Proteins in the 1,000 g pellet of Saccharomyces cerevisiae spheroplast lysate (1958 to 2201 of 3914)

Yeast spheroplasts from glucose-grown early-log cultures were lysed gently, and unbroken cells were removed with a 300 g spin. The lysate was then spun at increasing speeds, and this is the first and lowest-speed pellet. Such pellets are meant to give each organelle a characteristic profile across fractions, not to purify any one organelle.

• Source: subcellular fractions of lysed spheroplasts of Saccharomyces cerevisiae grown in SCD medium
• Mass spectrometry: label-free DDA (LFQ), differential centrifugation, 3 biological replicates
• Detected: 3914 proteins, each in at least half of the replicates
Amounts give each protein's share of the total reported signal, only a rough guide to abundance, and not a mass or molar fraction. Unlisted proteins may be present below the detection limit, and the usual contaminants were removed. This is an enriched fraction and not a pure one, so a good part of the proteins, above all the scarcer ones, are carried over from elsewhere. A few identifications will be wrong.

Gene name,Accession,Name,Amount (ppm)
FPS1,P23900,Glycerol uptake/efflux facilitator protein,49
SLK19,Q08581,Kinetochore protein SLK19,49
RIO2,P40160,Serine/threonine-protein kinase RIO2,49
ADE17,P38009,Bifunctional purine biosynthesis protein ADE17,49
YDR381C-A,Q3E6R5,Uncharacterized mitochondrial outer membrane protein YDR381C-A,49
SRB4,P32569,Mediator of RNA polymerase II transcription subunit 17,49
STE14,P32584,Protein-S-isoprenylcysteine O-methyltransferase,49
CEM1,P39525,3-oxoacyl-[acyl-carrier-protein] synthase homolog,49
RRP14,P36080,Ribosomal RNA-processing protein 14,49
SWI3,P32591,SWI/SNF complex subunit SWI3,49
SFA1,P32771,S-(hydroxymethyl)glutathione dehydrogenase,49
NPL4,P33755,Nuclear protein localization protein 4,49
ALB1,P47019,Ribosome biogenesis protein ALB1,49
PEX30,Q06169,Peroxisomal membrane protein PEX30,49
POP2,P39008,Poly(A) ribonuclease POP2,49
LAS21,P40367,GPI ethanolamine phosphate transferase 2,49
LIP2,Q06005,"Octanoyltransferase, mitochondrial",49
TPM2,P40414,Tropomyosin-2,49
ECM32,P32644,Putative ATP-dependent RNA helicase ECM32,48
ADE16,P54113,Bifunctional purine biosynthesis protein ADE16,48
COQ4,O13525,"Ubiquinone biosynthesis protein COQ4, mitochondrial",48
MSP1,P28737,Outer mitochondrial transmembrane helix translocase,48
YIL002W-A,Q3E7Z5,Uncharacterized protein YIL002W-A,48
PHO87,P25360,Inorganic phosphate transporter PHO87,48
CUP1-2/CUP1-1,P0CX81,Copper metallothionein 1-2,48
YLR179C,Q06252,Uncharacterized protein YLR179C,48
RCM1,P53972,25S rRNA (cytosine(2278)-C(5))-methyltransferase,48
YKE2,P52553,Prefoldin subunit 6,48
SUM1,P46676,Suppressor of mar1-1 protein,48
DRE2,P36152,Fe-S cluster assembly protein DRE2,48
GRX1,P25373,Glutaredoxin-1,48
YFR006W,P43590,Uncharacterized peptidase YFR006W,48
ISW2,Q08773,ISWI chromatin-remodeling complex ATPase ISW2,48
YCL012C,Q8J0M4,UPF0357 protein YCL012C,48
SFK1,P35735,Protein SFK1,48
DFG5,Q05031,"Mannan endo-1,6-alpha-mannosidase DFG5",47
SIR2,P06700,NAD-dependent histone deacetylase SIR2,47
MLC2,Q06580,Myosin light chain 2,47
SPT4,P32914,Transcription elongation factor SPT4,47
YOS9,Q99220,Protein OS-9 homolog,47
ERP6,P53198,Protein ERP6,47
PEA2,P40091,Protein PEA2,47
PUN1,Q06991,Protein PUN1,47
VTS1,Q08831,RNA-binding protein VTS1,47
AKL1,P38080,Serine/threonine-protein kinase AKL1,47
CRM1,P30822,Exportin-1,47
AIP1,P46680,Actin-interacting protein 1,47
YBR255C-A,Q3E776,Uncharacterized protein YBR255C-A,47
ATP10,P18496,Mitochondrial ATPase complex subunit ATP10,47
RPB9,P27999,DNA-directed RNA polymerase II subunit RPB9,47
SIM1,P40472,Probable secreted beta-glucosidase SIM1,47
ELO1,P39540,Fatty acid elongase 1,47
PAM1,P37304,Protein PAM1,47
CDC73,Q06697,Cell division control protein 73,47
GIM3,P53900,Prefoldin subunit 4,47
RKI1,Q12189,Ribose-5-phosphate isomerase,47
COQ3,P27680,"Ubiquinone biosynthesis O-methyltransferase, mitochondrial",47
TRZ1,P36159,Ribonuclease Z,47
GEM1,P39722,Mitochondrial Rho GTPase 1,46
YSP2,Q06681,Membrane-anchored lipid-binding protein YSP2,46
BCP1,Q06338,Protein BCP1,46
PCM1,P38628,Phosphoacetylglucosamine mutase,46
YPS1,P32329,Aspartic proteinase 3,46
CAF4,P36130,CCR4-associated factor 4,46
BNA1,P47096,"3-hydroxyanthranilate 3,4-dioxygenase",46
PRK1,P40494,Actin-regulating kinase PRK1,46
YNL115C,P53925,Uncharacterized vacuolar membrane protein YNL115C,46
TMA16,Q08687,Translation machinery-associated protein 16,46
NMD4,Q12129,Nonsense-mediated decay protein 4,46
ZRT1,P32804,Zinc-regulated transporter 1,46
NMT1,P14743,Glycylpeptide N-tetradecanoyltransferase,46
VHT1,P53241,Vitamin H transporter,46
RRP17,Q04031,Ribosomal RNA-processing protein 17,46
SMD3,P43321,Small nuclear ribonucleoprotein Sm D3,46
IOC2,Q12072,ISWI one complex protein 2,46
WWM1,P43582,WW domain-containing protein WWM1,46
MSS4,P38994,Phosphatidylinositol 4-phosphate 5-kinase MSS4,46
FYV4,P38783,Small ribosomal subunit protein mS41,46
YLF2,P38746,Obg-like ATPase homolog,46
NPR1,P22211,Nitrogen permease reactivator protein,46
SEN1,Q00416,Helicase SEN1,46
MEF2,P39677,"Ribosome-releasing factor 2, mitochondrial",45
COX5B,P00425,"Cytochrome c oxidase subunit 5B, mitochondrial",45
RIX7,Q07844,Ribosome biogenesis ATPase RIX7,45
CNB1,P25296,Calcineurin subunit B,45
RTT103,Q05543,Regulator of Ty1 transposition protein 103,45
MPC1,P53157,Mitochondrial pyruvate carrier 1,45
ESC1,Q03661,Silent chromatin protein ESC1,45
YKL033W-A,Q86ZR7,Probable pseudouridine-5'-phosphatase YKL033W-A,45
AUR1,P36107,Inositol phosphorylceramide synthase catalytic subunit AUR1,45
TAF4,P50105,Transcription initiation factor TFIID subunit 4,45
HOG1,P32485,Mitogen-activated protein kinase HOG1,45
EMC6,Q12431,ER membrane protein complex subunit 6,45
YLR257W,Q06146,Uncharacterized protein YLR257W,45
SDS3,P40505,Transcriptional regulatory protein SDS3,45
YCR087C-A,P37263,UPF0743 protein YCR087C-A,45
GPX2,P38143,Glutathione peroxidase-like peroxiredoxin 2,45
CEG1,Q01159,mRNA-capping enzyme subunit alpha,45
TPO2,P53283,Polyamine transporter 2,45
SNF12,P53628,Transcription regulatory protein SNF12,45
OCT1,P35999,Mitochondrial intermediate peptidase,45
BAP3,P41815,Valine amino-acid permease,45
COX11,P19516,"Cytochrome c oxidase assembly protein COX11, mitochondrial",45
CSL4,P53859,Exosome complex component CSL4,45
TAF1,P46677,Transcription initiation factor TFIID subunit 1,45
REX2,P54964,"Oligoribonuclease, mitochondrial",45
YBL059W,P34224,Uncharacterized protein YBL059W,45
MIX14,Q04341,Mitochondrial intermembrane space cysteine motif-containing protein MIX14,44
GLO3,P38682,ADP-ribosylation factor GTPase-activating protein GLO3,44
FDC1,Q03034,Ferulic acid decarboxylase 1,44
GPP2,P40106,Glycerol-1-phosphate phosphohydrolase 2,44
CDC53,Q12018,Cell division control protein 53,44
LTV1,P34078,Protein LTV1,44
MCM6,P53091,DNA replication licensing factor MCM6,44
MUD2,P36084,Splicing factor MUD2,44
FOL2,P51601,GTP cyclohydrolase 1,44
KEL1,P38853,Kelch repeat-containing protein 1,44
HST1,P53685,NAD-dependent protein deacetylase HST1,44
PET117,Q02771,"Protein PET117, mitochondrial",44
TOD6,P34219,Transcriptional regulatory protein TOD6,44
SMC4,Q12267,Structural maintenance of chromosomes protein 4,44
GRX6,Q12438,Monothiol glutaredoxin-6,44
PRO1,P32264,Glutamate 5-kinase,44
MOT2,P34909,General negative regulator of transcription subunit 4,44
DPH2,P32461,2-(3-amino-3-carboxypropyl)histidine synthase subunit 2,44
THO2,P53552,THO complex subunit 2,44
FMP27,Q06179,"Protein FMP27, mitochondrial",44
CLA4,P48562,Serine/threonine-protein kinase CLA4,44
CKA1,P15790,Casein kinase II subunit alpha,44
FCY1,Q12178,Cytosine deaminase,44
STV1,P37296,"V-type proton ATPase subunit a, Golgi isoform",44
ALG6,Q12001,"Dolichyl pyrophosphate Man9GlcNAc2 alpha-1,3-glucosyltransferase",44
REI1,P38344,Cytoplasmic 60S subunit biogenesis factor REI1,43
REP2,P03872,Partitioning protein REP2,43
MDV1,P47025,Mitochondrial division protein 1,43
SHB17,P36136,"Sedoheptulose 1,7-bisphosphatase",43
DUT1,P33317,Deoxyuridine 5'-triphosphate nucleotidohydrolase,43
GCY1,P14065,Glycerol 2-dehydrogenase (NADP(+)),43
YPL245W,Q12179,Uncharacterized protein YPL245W,43
PRP6,P19735,Pre-mRNA-splicing factor 6,43
TAZ1,Q06510,Tafazzin,43
AAP1,P37898,Alanine/arginine aminopeptidase,43
YBR287W,P38355,Uncharacterized transporter YBR287W,43
SLS1,P42900,"Sigma-like sequence protein 1, mitochondrial",43
URA6,P15700,Uridylate kinase,43
MIX23,P38162,Mitochondrial intermembrane space cysteine motif-containing protein MIX23,43
PTA1,Q01329,Pre-tRNA-processing protein PTA1,43
YDL086W,Q07505,Putative carboxymethylenebutenolidase,43
LAP2,Q10740,Leucine aminopeptidase 2,43
CBP4,P37267,Assembly factor CBP4,43
YPK9,Q12697,Vacuolar cation-transporting ATPase YPK9,43
SVF1,Q05515,Ceramide-binding protein SVF1,43
INP53,Q12271,Polyphosphatidylinositol phosphatase INP53,43
SHE3,P38272,SWI5-dependent HO expression protein 3,43
BOI1,P38041,BEM1-interacting protein 1,43
ALG13,P53178,UDP-N-acetylglucosamine transferase subunit ALG13,42
DOM34,P33309,Protein DOM34,42
RPC37,P36121,DNA-directed RNA polymerase III subunit RPC5,42
THO1,P40040,Protein THO1,42
TPS3,P38426,Trehalose synthase complex regulatory subunit TPS3,42
VTC5,P38966,Vacuole transporter chaperone complex subunit 5,42
YVH1,Q02256,Tyrosine-protein phosphatase YVH1,42
MCM7,P38132,DNA replication licensing factor MCM7,42
VPS35,P34110,Vacuolar protein sorting-associated protein 35,42
GPI11,Q06636,Glycosylphosphatidylinositol anchor biosynthesis protein 11,42
CDC36,P06100,General negative regulator of transcription subunit 2,42
SEC10,Q06245,Exocyst complex component SEC10,42
TCM62,P38228,Mitochondrial chaperone TCM62,42
GAT1,P43574,Transcriptional regulatory protein GAT1,42
FUN14,P18411,Protein FUN14,42
URB2,P47108,Nucleolar pre-ribosomal-associated protein 2,42
OM45,P16547,Mitochondrial outer membrane protein OM45,42
INO4,P13902,Protein INO4,42
MMT1,Q03218,Mitochondrial metal transporter 1,42
SEN34,P39707,tRNA-splicing endonuclease subunit SEN34,42
NEO1,P40527,Phospholipid-transporting ATPase NEO1,42
RAD27,P26793,Flap endonuclease 1,42
ARI1,P53111,NADPH-dependent aldehyde reductase ARI1,42
MMT2,Q08970,Mitochondrial metal transporter 2,41
MRPL31,P14063,Large ribosomal subunit protein mL60,41
AXL2,P38928,Axial budding pattern protein 2,41
HNT2,P49775,Bis(5'-adenosyl)-triphosphatase,41
GCN3,P14741,Translation initiation factor eIF2B subunit alpha,41
DFR1,P07807,Dihydrofolate reductase,41
ADE1,P27616,Phosphoribosylaminoimidazole-succinocarboxamide synthase,41
PET127,P32606,Putative mitochondrial translation system component PET127,41
TFG1,P41895,Transcription initiation factor IIF subunit alpha,41
KAP104,P38217,Importin subunit beta-2,41
YGR210C,P42942,Uncharacterized GTP-binding protein YGR210C,41
RAX2,Q12465,Bud site selection protein RAX2,41
PFD1,P46988,Prefoldin subunit 1,41
HRD1,Q08109,ERAD-associated E3 ubiquitin-protein ligase HRD1,41
ATP23,P53722,Mitochondrial inner membrane protease ATP23,41
TGL3,P40308,Triacylglycerol lipase 3,41
NCB2,Q92317,Negative cofactor 2 complex subunit beta,41
TY2B-GR1,Q12337,Transposon Ty2-GR1 Gag-Pol polyprotein,41
LRP1,P38801,Exosome complex protein LRP1,41
NST1,P53935,Stress response protein NST1,41
MPC3,P53311,Mitochondrial pyruvate carrier 3,41
YEL043W,P32618,Uncharacterized protein YEL043W,41
YNL050C,P53952,Uncharacterized protein YNL050C,41
GTT3,P39996,Glutathione transferase 3,41
USE1,P53146,Protein transport protein USE1,40
SGF73,P53165,SAGA complex subunit SGF73,40
KTR4,P38131,Probable mannosyltransferase KTR4,40
FAU1,P40099,5-formyltetrahydrofolate cyclo-ligase,40
COQ10,Q08058,"Coenzyme Q-binding protein COQ10, mitochondrial",40
HSP42,Q12329,Heat shock protein 42,40
SNA3,P14359,Protein SNA3,40
MNR2,P35724,Manganese resistance protein MNR2,40
VID27,P40157,Vacuolar import and degradation protein 27,40
GLK1,P17709,Glucokinase-1,40
BDH1,P39714,"(R,R)-butanediol dehydrogenase",40
AAH1,P53909,Adenine deaminase,40
PTC2,P39966,Protein phosphatase 2C homolog 2,40
YHR097C,P38809,Uncharacterized protein YHR097C,40
PAF1,P38351,RNA polymerase II-associated protein 1,40
MET5,P47169,Sulfite reductase [NADPH] subunit beta,40
SER2,P42941,Phosphoserine phosphatase,40
PEX13,P80667,Peroxisomal membrane protein PEX13,40
YDR514C,Q04408,Uncharacterized protein YDR514C,40
TAF10,Q12030,SAGA complex/transcription factor TFIID complex subunit TAF10,40
ECM1,P39715,Shuttling pre-60S factor ECM1,40
RKR1,Q04781,E3 ubiquitin-protein ligase listerin,39
CSF1,Q12150,Protein CSF1,39
KAE1,P36132,tRNA N6-adenosine threonylcarbamoyltransferase,39
RPC34,P32910,DNA-directed RNA polymerase III subunit RPC6,39
MYO4,P32492,Myosin-4,39
ENT1,Q12518,Epsin-1,39
SPC42,P36094,Spindle pole body component SPC42,39
YFR045W,P43617,Uncharacterized mitochondrial carrier YFR045W,39
YMR124W,P39523,Uncharacterized protein YMR124W,39
FMP46,P36141,"Putative redox protein FMP46, mitochondrial",39
PHO13,P19881,4-nitrophenylphosphatase,39
ERG12,P07277,Mevalonate kinase,39
CAR1,P00812,Arginase,39
MET13,P53128,Methylenetetrahydrofolate reductase 2,39
YOR1,P53049,Oligomycin resistance ATP-dependent permease YOR1,39
CBS2,P14905,Cytochrome B translational activator CBS2,39
SEC20,P28791,Protein transport protein SEC20,39
TAH11,P47112,Cell division cycle protein CDT1,39
GFD1,Q04839,mRNA transport factor GFD1,39
YRF1-6/YRF1-7/YRF1-3/…,P53819,Y' element ATP-dependent helicase protein 1 copy 6,39
SMY2,P32909,Protein SMY2,39